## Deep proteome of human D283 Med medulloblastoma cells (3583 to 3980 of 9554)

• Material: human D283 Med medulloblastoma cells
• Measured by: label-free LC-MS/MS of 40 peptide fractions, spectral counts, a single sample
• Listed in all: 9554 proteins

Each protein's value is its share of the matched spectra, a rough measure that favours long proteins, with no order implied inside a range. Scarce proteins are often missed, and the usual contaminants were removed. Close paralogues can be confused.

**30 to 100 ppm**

| gene | description |
| --- | --- |
| AACS | Acetoacetyl-CoA synthetase |
| AAMP | Angio-associated migratory cell protein |
| ACAD10 | Acyl-CoA dehydrogenase family member 10 |
| ACAD11 | Acyl-CoA dehydrogenase family member 11 |
| ACADS | Short-chain specific acyl-CoA dehydrogenase, mitochondrial |
| ACSL4 | Long-chain-fatty-acid--CoA ligase 4 |
| ADCK5 | Uncharacterized aarF domain-containing protein kinase 5 |
| ADGRL2 | Adhesion G protein-coupled receptor L2 |
| ALG1 | Chitobiosyldiphosphodolichol beta-mannosyltransferase |
| ALG11 | GDP-Man:Man(3)GlcNAc(2)-PP-Dol alpha-1,2-mannosyltransferase |
| ANXA7 | Annexin A7 |
| AP3M2 | AP-3 complex subunit mu-2 |
| AP3S1 | AP-3 complex subunit sigma-1 |
| APLP2 | Amyloid beta precursor like protein 2 |
| ARF3/ARF1 | ADP-ribosylation factor 3 |
| ARFGAP1 | ADP-ribosylation factor GTPase-activating protein 1 |
| ARHGAP22 | Rho GTPase-activating protein 22 |
| ARID4A | AT-rich interactive domain-containing protein 4A |
| ARPC4 | Actin-related protein 2/3 complex subunit 4 |
| ARPC5 | Actin-related protein 2/3 complex subunit 5 |
| ARVCF | Splicing regulator ARVCF |
| ASAP2 | Arf-GAP with SH3 domain, ANK repeat and PH domain-containing protein 2 |
| ATAT1 | Alpha-tubulin N-acetyltransferase 1 |
| ATF6 | Cyclic AMP-dependent transcription factor ATF-6 alpha |
| ATG3 | Ubiquitin-like-conjugating enzyme ATG3 |
| ATG9A | Autophagy-related protein 9A |
| ATL2 | Atlastin-2 |
| ATP13A3 | Polyamine-transporting ATPase 13A3 |
| ATP6V0A2 | V-type proton ATPase 116 kDa subunit a 2 |
| ATP6V0C | V-type proton ATPase 16 kDa proteolipid subunit c |
| ATP6V0D1 | V-type proton ATPase subunit d 1 |
| AVL9 | Late secretory pathway protein AVL9 homolog |
| BABAM2 | BRISC and BRCA1-A complex member 2 |
| BAIAP2L1 | BAR/IMD domain-containing adapter protein 2-like 1 |
| BCAS3 | BCAS3 microtubule associated cell migration factor |
| BCCIP | BRCA2 and CDKN1A-interacting protein |
| BRCC3 | Lys-63-specific deubiquitinase BRCC36 |
| BRPF3 | Bromodomain and PHD finger-containing protein 3 |
| BUD13 | BUD13 homolog |
| C11orf68 | UPF0696 protein C11orf68 |
| CACHD1 | VWFA and cache domain-containing protein 1 |
| CALCOCO2 | Calcium-binding and coiled-coil domain-containing protein 2 |
| CANT1 | Soluble calcium-activated nucleotidase 1 |
| CBX6 | Chromobox protein homolog 6 |
| CCNL1 | Cyclin-L1 |
| CCPG1 | Cell cycle progression protein 1 |
| CD109 | CD109 antigen |
| CD2AP | CD2-associated protein |
| CDCA8 | Borealin |
| CDK16 | Cyclin-dependent kinase 16 |
| CDK2AP1 | Cyclin-dependent kinase 2-associated protein 1 |
| CDK9 | Cyclin-dependent kinase 9 |
| CDON | Cell adhesion molecule-related/down-regulated by oncogenes |
| CELF3 | CUGBP Elav-like family member 3 |
| CEP78 | Centrosomal protein of 78 kDa |
| CERT1 | Ceramide transfer protein |
| CHCHD6 | MICOS complex subunit MIC25 |
| CIAO1 | Probable cytosolic iron-sulfur protein assembly protein CIAO1 |
| CIAO3 | Cytosolic iron-sulfur assembly component 3 |
| CIAPIN1 | Anamorsin |
| CLCN6 | H(+)/Cl(-) exchange transporter 6 |
| CNPY3 | Protein canopy homolog 3 |
| CNTLN | Centlein |
| COA3 | Cytochrome c oxidase assembly factor 3 homolog, mitochondrial |
| COMMD3 | COMM domain-containing protein 3 |
| COQ5 | 2-methoxy-6-polyprenyl-1,4-benzoquinol methylase, mitochondrial |
| CPOX | Oxygen-dependent coproporphyrinogen-III oxidase, mitochondrial |
| CRTC2 | CREB-regulated transcription coactivator 2 |
| CWF19L2 | CWF19-like protein 2 |
| CXXC1 | CXXC-type zinc finger protein 1 |
| CYB5B | Cytochrome b5 type B |
| CYCS | Cytochrome c |
| CYFIP2 | Cytoplasmic FMR1-interacting protein 2 |
| DAPK1 | Death-associated protein kinase 1 |
| DCHS1 | Protocadherin-16 |
| DDHD2 | Triacylglycerol hydrolase DDHD2 |
| DDX39A | ATP-dependent RNA helicase DDX39A |
| DHRS7B | Dehydrogenase/reductase SDR family member 7B |
| DIPK1A | Divergent protein kinase domain 1A |
| DLGAP5 | Disks large-associated protein 5 |
| DNAJC2 | DnaJ homolog subfamily C member 2 |
| DNTTIP1 | Deoxynucleotidyltransferase terminal-interacting protein 1 |
| DOP1B | Protein DOP1B |
| DRG1 | Developmentally-regulated GTP-binding protein 1 |
| DSN1 | Kinetochore-associated protein DSN1 homolog |
| DUSP11 | RNA/RNP complex-1-interacting phosphatase |
| EDIL3 | EGF-like repeat and discoidin I-like domain-containing protein 3 |
| EDRF1 | Erythroid differentiation-related factor 1 |
| EIF4E2 | Eukaryotic translation initiation factor 4E type 2 |
| ELMO2 | Engulfment and cell motility protein 2 |
| ELOA | Elongin-A |
| EPB41L2 | Band 4.1-like protein 2 |
| EPG5 | Ectopic P granules protein 5 homolog |
| ETNK1 | Ethanolamine kinase 1 |
| EZR | Ezrin |
| FAM120B | Constitutive coactivator of peroxisome proliferator-activated receptor gamma |
| FAM171A1 | Protein FAM171A1 |
| FAM98A | Protein FAM98A |
| FBXL20 | F-box/LRR-repeat protein 20 |
| FBXO10 | F-box only protein 10 |
| FGD1 | FYVE, RhoGEF and PH domain-containing protein 1 |
| FGD4 | FYVE, RhoGEF and PH domain-containing protein 4 |
| FHIP2A | FHF complex subunit HOOK interacting protein 2A |
| FKBP2 | Peptidyl-prolyl cis-trans isomerase FKBP2 |
| FLRT2 | Leucine-rich repeat transmembrane protein FLRT2 |
| FOXP1 | Forkhead box protein P1 |
| FOXP4 | Forkhead box protein P4 |
| FRMD4B | FERM domain-containing protein 4B |
| FUT11 | GDP-fucose protein O-fucosyltransferase 4 |
| GADD45GIP1 | Large ribosomal subunit protein mL64 |
| GALC | Galactocerebrosidase |
| GALNT7 | N-acetylgalactosaminyltransferase 7 |
| GATB | Glutamyl-tRNA(Gln) amidotransferase subunit B, mitochondrial |
| GDAP1 | Ganglioside-induced differentiation-associated protein 1 |
| GK | Glycerol kinase |
| GLOD4 | Glyoxalase domain-containing protein 4 |
| GMPPA | Mannose-1-phosphate guanylyltransferase regulatory subunit alpha |
| GNPTAB | N-acetylglucosamine-1-phosphotransferase subunits alpha/beta |
| GORASP2 | Golgi reassembly-stacking protein 2 |
| GPAA1 | GPI-anchor transamidase component GPAA1 |
| GSK3A | Glycogen synthase kinase-3 alpha |
| GTF2E1 | General transcription factor IIE subunit 1 |
| GTF2H3 | General transcription factor IIH subunit 3 |
| GTF2H4 | General transcription factor IIH subunit 4 |
| GTSE1 | G2 and S phase-expressed protein 1 |
| HAX1 | HCLS1-associated protein X-1 |
| HDGFL2 | Hepatoma-derived growth factor-related protein 2 |
| HDHD2 | Haloacid dehalogenase-like hydrolase domain-containing protein 2 |
| HGH1 | Protein HGH1 homolog |
| HIBCH | 3-hydroxyisobutyryl-CoA hydrolase, mitochondrial |
| HLX | H2.0-like homeobox protein |
| HPS5 | BLOC-2 complex member HPS5 |
| HPSE | Heparanase |
| HSPBP1 | Hsp70-binding protein 1 |
| HUNK | Hormonally up-regulated neu tumor-associated kinase |
| IDH3G | Isocitrate dehydrogenase [NAD] subunit gamma, mitochondrial |
| IFIT5 | Interferon-induced protein with tetratricopeptide repeats 5 |
| IGSF8 | Immunoglobulin superfamily member 8 |
| IKBKB | Inhibitor of nuclear factor kappa-B kinase subunit beta |
| IMPA1 | Inositol monophosphatase 1 |
| IPO11 | Importin-11 |
| IRAK1 | Interleukin-1 receptor-associated kinase 1 |
| IRS2 | Insulin receptor substrate 2 |
| JARID2 | Protein Jumonji |
| JMJD6 | Bifunctional arginine demethylase and lysyl-hydroxylase JMJD6 |
| JPH1 | Junctophilin-1 |
| KAT5 | Histone acetyltransferase KAT5 |
| KATNB1 | Katanin p80 WD40 repeat-containing subunit B1 |
| KBTBD6 | Kelch repeat and BTB domain-containing protein 6 |
| KCNMA1 | Calcium-activated potassium channel subunit alpha-1 |
| KDM6B | Lysine-specific demethylase 6B |
| KIAA2013 | Uncharacterized protein KIAA2013 |
| KLHDC8B | Kelch domain-containing protein 8B |
| L1CAM | Neural cell adhesion molecule L1 |
| LAMP2 | Lysosome-associated membrane glycoprotein 2 |
| LEO1 | RNA polymerase-associated protein LEO1 |
| LIN7A | Protein lin-7 homolog A |
| LIN9 | Protein lin-9 homolog |
| LNPK | Endoplasmic reticulum junction formation protein lunapark |
| LPIN1 | Phosphatidate phosphatase LPIN1 |
| LPIN2 | Phosphatidate phosphatase LPIN2 |
| LRRC41 | Leucine-rich repeat-containing protein 41 |
| LUZP1 | Leucine zipper protein 1 |
| LZTR1 | Leucine-zipper-like transcriptional regulator 1 |
| MAGED1 | Melanoma-associated antigen D1 |
| MAGI1 | Membrane-associated guanylate kinase, WW and PDZ domain-containing protein 1 |
| MAGT1 | Dolichyl-diphosphooligosaccharide--protein glycosyltransferase subunit MAGT1 |
| MAK16 | Protein MAK16 homolog |
| MAP2K1 | Dual specificity mitogen-activated protein kinase kinase 1 |
| MAP7D3 | MAP7 domain-containing protein 3 |
| MAPKAP1 | Target of rapamycin complex 2 subunit MAPKAP1 |
| MARK4 | MAP/microtubule affinity-regulating kinase 4 |
| MASTL | Serine/threonine-protein kinase greatwall |
| MAT2B | Methionine adenosyltransferase 2 subunit beta |
| MAVS | Mitochondrial antiviral-signaling protein |
| MCCC2 | Methylcrotonoyl-CoA carboxylase beta chain, mitochondrial |
| MCM8 | DNA helicase MCM8 |
| MCM9 | DNA helicase MCM9 |
| MCU | Calcium uniporter protein, mitochondrial |
| MED25 | Mediator of RNA polymerase II transcription subunit 25 |
| METTL15 | 12S rRNA N(4)-cytidine methyltransferase METTL15 |
| MFF | Mitochondrial fission factor |
| MOCS3 | Adenylyltransferase and sulfurtransferase MOCS3 |
| MRI1 | Methylthioribose-1-phosphate isomerase |
| MRPL10 | Large ribosomal subunit protein uL10m |
| MRPL11 | Large ribosomal subunit protein uL11m |
| MRPS22 | Small ribosomal subunit protein mS22 |
| MRTFB | Myocardin-related transcription factor B |
| MSL3 | MSL complex subunit 3 |
| MT-ATP6 | ATP synthase F(0) complex subunit a |
| MT-ND5 | NADH-ubiquinone oxidoreductase chain 5 |
| MTBP | Mdm2-binding protein |
| MTERF3 | Transcription termination factor 3, mitochondrial |
| MTF2 | Metal-response element-binding transcription factor 2 |
| MTMR1 | Phosphatidylinositol-3-phosphate phosphatase MTMR1 |
| MTMR14 | Phosphatidylinositol-3,5-bisphosphate 3-phosphatase MTMR14 |
| MUS81 | Structure-specific endonuclease subunit MUS81 |
| MXRA8 | Matrix remodeling-associated protein 8 |
| MYL12B/MYL12A | Myosin regulatory light chain 12B |
| NACA | Nascent polypeptide-associated complex subunit alpha, muscle-specific form |
| NAP1L4 | Nucleosome assembly protein 1-like 4 |
| NBR1 | Next to BRCA1 gene 1 protein |
| NCEH1 | Neutral cholesterol ester hydrolase 1 |
| NDUFA2 | NADH dehydrogenase [ubiquinone] 1 alpha subcomplex subunit 2 |
| NDUFAF2 | NADH dehydrogenase [ubiquinone] 1 alpha subcomplex assembly factor 2 |
| NEUROD1 | Neurogenic differentiation factor 1 |
| NF2 | Merlin |
| NFKB1 | Nuclear factor NF-kappa-B p105 subunit |
| NFYC | Nuclear transcription factor Y subunit gamma |
| NGLY1 | Peptide-N(4)-(N-acetyl-beta-glucosaminyl)asparagine amidase |
| NOSIP | Nitric oxide synthase-interacting protein |
| NPNT | Nephronectin |
| NR2C1 | Nuclear receptor subfamily 2 group C member 1 |
| NRAS | GTPase NRas |
| NSMCE3 | Non-structural maintenance of chromosomes element 3 homolog |
| NT5C3A | Cytosolic 5'-nucleotidase 3A |
| NT5DC1 | 5'-nucleotidase domain-containing protein 1 |
| NUBP2 | Cytosolic Fe-S cluster assembly factor NUBP2 |
| NUDC | Nuclear migration protein nudC |
| NUMBL | Numb-like protein |
| OGA | Protein O-GlcNAcase |
| OGDHL | 2-oxoglutarate dehydrogenase-like, mitochondrial |
| ORC2 | Origin recognition complex subunit 2 |
| OSBPL3 | Oxysterol-binding protein-related protein 3 |
| OTUD6B | Deubiquitinase OTUD6B |
| PALLD | Palladin |
| PALS1 | Protein PALS1 |
| PAPSS2 | Bifunctional 3'-phosphoadenosine 5'-phosphosulfate synthase 2 |
| PBK | Lymphokine-activated killer T-cell-originated protein kinase |
| PBX1 | Pre-B-cell leukemia transcription factor 1 |
| PCBP3 | Poly(rC)-binding protein 3 |
| PDE12 | 2',5'-phosphodiesterase 12 |
| PDHX | Pyruvate dehydrogenase protein X component, mitochondrial |
| PDK1 | [Pyruvate dehydrogenase (acetyl-transferring)] kinase isozyme 1, mitochondrial |
| PDZD8 | PDZ domain-containing protein 8 |
| PIK3R2 | Phosphatidylinositol 3-kinase regulatory subunit beta |
| PIN1 | Peptidyl-prolyl cis-trans isomerase NIMA-interacting 1 |
| PITPNA | Phosphatidylinositol transfer protein alpha isoform |
| PKN3 | Serine/threonine-protein kinase N3 |
| PLCE1 | 1-phosphatidylinositol 4,5-bisphosphate phosphodiesterase epsilon-1 |
| PLD2 | Phospholipase D2 |
| PLEKHA1 | Pleckstrin homology domain-containing family A member 1 |
| PLEKHM2 | Pleckstrin homology domain-containing family M member 2 |
| PLP1 | Myelin proteolipid protein |
| PLXNA3 | Plexin-A3 |
| PMVK | Phosphomevalonate kinase |
| POGLUT1 | Protein O-glucosyltransferase 1 |
| POLR3C | DNA-directed RNA polymerase III subunit RPC3 |
| POP4 | Ribonuclease P protein subunit p29 |
| POU2F1 | POU domain, class 2, transcription factor 1 |
| PPFIBP2 | Liprin-beta-2 |
| PPIL3 | Peptidyl-prolyl cis-trans isomerase-like 3 |
| PPIL4 | Peptidyl-prolyl cis-trans isomerase-like 4 |
| PPIP5K1 | Inositol hexakisphosphate and diphosphoinositol-pentakisphosphate kinase 1 |
| PPME1 | Protein phosphatase methylesterase 1 |
| PPP1R9B | Neurabin-2 |
| PROX1 | Prospero homeobox protein 1 |
| PRRC1 | Protein PRRC1 |
| PSMA2 | Proteasome subunit alpha type-2 |
| PSMA7 | Proteasome subunit alpha type-7 |
| PSMD14 | 26S proteasome non-ATPase regulatory subunit 14 |
| PSMD9 | 26S proteasome non-ATPase regulatory subunit 9 |
| PTGR3 | Prostaglandin reductase 3 |
| PUS7L | Pseudouridylate synthase PUS7L |
| PWWP2A | PWWP domain-containing protein 2A |
| PXDN | Peroxidasin homolog |
| PXK | PX domain-containing protein kinase-like protein |
| QPRT | Nicotinate-nucleotide pyrophosphorylase [carboxylating] |
| QRICH1 | Transcriptional regulator QRICH1 |
| RABL3 | Rab-like protein 3 |
| RALGAPA2 | Ral GTPase-activating protein subunit alpha-2 |
| RALGPS2 | Ras-specific guanine nucleotide-releasing factor RalGPS2 |
| RAP1A | Ras-related protein Rap-1A |
| RAPGEF2 | Rap guanine nucleotide exchange factor 2 |
| RASGRF2 | Ras-specific guanine nucleotide-releasing factor 2 |
| RASSF2 | Ras association domain-containing protein 2 |
| RBCK1 | RanBP-type and C3HC4-type zinc finger-containing protein 1 |
| RBL1 | Retinoblastoma-like protein 1 |
| RELL1 | RELT-like protein 1 |
| REPIN1 | DNA-binding protein REPIN1 |
| RGP1 | RAB6A-GEF complex partner protein 2 |
| RINT1 | RAD50-interacting protein 1 |
| RIPK1 | Receptor-interacting serine/threonine-protein kinase 1 |
| RNF169 | E3 ubiquitin-protein ligase RNF169 |
| RNMT | mRNA cap guanine-N(7) methyltransferase |
| RP2 | Protein XRP2 |
| RPAP3 | RNA polymerase II-associated protein 3 |
| RPUSD2 | Pseudouridylate synthase RPUSD2 |
| RRM2 | Ribonucleoside-diphosphate reductase subunit M2 |
| RRP36 | Ribosomal RNA processing protein 36 homolog |
| RSBN1L | Lysine-specific demethylase RSBN1L |
| RUFY3 | Protein RUFY3 |
| SAP30BP | SAP30-binding protein |
| SCAPER | S phase cyclin A-associated protein in the endoplasmic reticulum |
| SCLT1 | Sodium channel and clathrin linker 1 |
| SCO2 | Protein SCO2 homolog, mitochondrial |
| SEC61B | Protein transport protein Sec61 subunit beta |
| SEMA3F | Semaphorin-3F |
| SEMA6B | Semaphorin-6B |
| SENP7 | Sentrin-specific protease 7 |
| SH3GLB2 | Endophilin-B2 |
| SHC1 | SHC-transforming protein 1 |
| SHOC2 | Leucine-rich repeat protein SHOC-2 |
| SLAIN2 | SLAIN motif-containing protein 2 |
| SLC12A6 | Solute carrier family 12 member 6 |
| SLC25A19 | Mitochondrial thiamine pyrophosphate carrier |
| SLC25A40 | Mitochondrial glutathione transporter SLC25A40 |
| SLC4A7 | Sodium bicarbonate cotransporter 3 |
| SLMAP | Sarcolemmal membrane-associated protein |
| SMARCAD1 | SWI/SNF-related matrix-associated actin-dependent regulator of chromatin subfamily A containing DEAD/H box 1 |
| SMG5 | Nonsense-mediated mRNA decay factor SMG5 |
| SMNDC1 | Survival of motor neuron-related-splicing factor 30 |
| SMURF2 | E3 ubiquitin-protein ligase SMURF2 |
| SMYD3 | Histone-lysine N-methyltransferase SMYD3 |
| SNAP47 | Synaptosomal-associated protein 47 |
| SNX5 | Sorting nexin-5 |
| SPAST | Spastin |
| SPCS2 | Signal peptidase complex subunit 2 |
| SPCS3 | Signal peptidase complex subunit 3 |
| SPNS1 | Protein spinster homolog 1 |
| SPR | Sepiapterin reductase |
| SRGAP3 | SLIT-ROBO Rho GTPase-activating protein 3 |
| SRSF10 | Serine/arginine-rich splicing factor 10 |
| SSBP1 | Single-stranded DNA-binding protein, mitochondrial |
| ST13 | Hsc70-interacting protein |
| STARD3 | StAR-related lipid transfer protein 3 |
| STK3 | Serine/threonine-protein kinase 3 |
| SYN1 | Synapsin-1 |
| SYNRG | Synergin gamma |
| SYT6 | Synaptotagmin-6 |
| TAB2 | TGF-beta-activated kinase 1 and MAP3K7-binding protein 2 |
| TAF1B | TATA box-binding protein-associated factor RNA polymerase I subunit B |
| TAOK1 | Serine/threonine-protein kinase TAO1 |
| TARS3 | Threonine--tRNA ligase 2, cytoplasmic |
| TBC1D13 | TBC1 domain family member 13 |
| TBC1D22B | TBC1 domain family member 22B |
| TBC1D31 | TBC1 domain family member 31 |
| TBCCD1 | TBCC domain-containing protein 1 |
| TBK1 | Serine/threonine-protein kinase TBK1 |
| TEDC2 | Tubulin epsilon and delta complex protein 2 |
| TFAP4 | Transcription factor AP-4 |
| TIMM21 | Mitochondrial import inner membrane translocase subunit Tim21 |
| TJAP1 | Tight junction-associated protein 1 |
| TJP2 | Tight junction protein 2 |
| TMEM135 | Transmembrane protein 135 |
| TMEM205 | Transmembrane protein 205 |
| TMEM245 | Transmembrane protein 245 |
| TMEM67 | Meckelin |
| TMTC4 | Protein O-mannosyl-transferase TMTC4 |
| TOX4 | TOX high mobility group box family member 4 |
| TPP1 | Tripeptidyl-peptidase 1 |
| TRAPPC12 | Trafficking protein particle complex subunit 12 |
| TRMT6 | tRNA (adenine(58)-N(1))-methyltransferase non-catalytic subunit TRM6 |
| TXNL1 | Thioredoxin-like protein 1 |
| TYW1 | S-adenosyl-L-methionine-dependent tRNA 4-demethylwyosine synthase TYW1 |
| UBE2M | NEDD8-conjugating enzyme Ubc12 |
| UBE2S | Ubiquitin-conjugating enzyme E2 S |
| UBLCP1 | Ubiquitin-like domain-containing CTD phosphatase 1 |
| UBQLN2 | Ubiquilin-2 |
| UBXN1 | UBX domain-containing protein 1 |
| UNC13A | Protein unc-13 homolog A |
| UQCRFS1P1/UQCRFS1 | Putative cytochrome b-c1 complex subunit Rieske-like protein 1 |
| USP16 | Ubiquitin carboxyl-terminal hydrolase 16 |
| USP54 | Ubiquitin carboxyl-terminal hydrolase 54 |
| UTY | Histone demethylase UTY |
| VANGL1 | Vang-like protein 1 |
| VEZT | Vezatin |
| VPS26C | Vacuolar protein sorting-associated protein 26C |
| VPS29 | Vacuolar protein sorting-associated protein 29 |
| VPS50 | Syndetin |
| VRK2 | Serine/threonine-protein kinase VRK2 |
| WDR20 | WD repeat-containing protein 20 |
| WDR37 | WD repeat-containing protein 37 |
| WDR90 | WD repeat-containing protein 90 |
| WDR91 | WD repeat-containing protein 91 |
| WDTC1 | WD and tetratricopeptide repeats protein 1 |
| WIPI2 | WD repeat domain phosphoinositide-interacting protein 2 |
| WRAP53 | Telomerase Cajal body protein 1 |
| WRAP73 | WD repeat-containing protein WRAP73 |
| WRNIP1 | ATPase WRNIP1 |
| XPO6 | Exportin-6 |
| XYLB | Xylulose kinase |
| ZBTB33 | Transcriptional regulator Kaiso |
| ZFY | Zinc finger Y-chromosomal protein |
| ZFYVE16 | Zinc finger FYVE domain-containing protein 16 |
| ZHX2 | Zinc fingers and homeoboxes protein 2 |
| ZKSCAN2 | Zinc finger protein with KRAB and SCAN domains 2 |
| ZNF131 | Zinc finger protein 131 |
| ZNF160 | Zinc finger protein 160 |
| ZNF189 | Zinc finger protein 189 |
| ZNF219 | Zinc finger protein 219 |
| ZNF263 | Zinc finger protein 263 |
| ZNF280D | Zinc finger protein 280D |
| ZNF358 | Zinc finger protein 358 |
| ZNF407 | Zinc finger protein 407 |
| ZNF691 | Zinc finger protein 691 |
| ZNF93 | Zinc finger protein 93 |
| ZSWIM8 | Zinc finger SWIM domain-containing protein 8 |